Isoform of D4A3J1, Protein RGD1309079 (RGD1309079) in Rattus norvegicus

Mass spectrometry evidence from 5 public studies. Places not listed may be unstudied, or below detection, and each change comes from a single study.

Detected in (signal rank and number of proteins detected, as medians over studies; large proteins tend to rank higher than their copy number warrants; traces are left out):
  Sertoli cells  no. 2400 of 4400 (1 study)
  neurointermediate lobe of pituitary  no. 4700 of 7800 (1 study)
  heart  no. 4600 of 6700 (1 study)

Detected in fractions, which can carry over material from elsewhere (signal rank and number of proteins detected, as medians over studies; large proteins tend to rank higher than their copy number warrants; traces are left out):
  L6 myoblasts, membranes  no. 350 of 6200 (1 study)

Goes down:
  membrane-enriched fraction of rat L6 myoblast cell line differentiated into myotubes | 3 days of differentiation vs undifferentiated myoblasts | 1.3-fold (n=3)
  membrane-enriched fraction of rat L6 myoblast cell line differentiated into myotubes | 7-day myotubes vs undifferentiated myoblasts | 2.2-fold (n=3)

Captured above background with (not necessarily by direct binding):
  RFP-Trap pull-downs from neonatal rat ventricular myocytes | PDE2A2-mCherry pull-down vs mCherry alone | quantified only in PDE2A2 bait (n=3)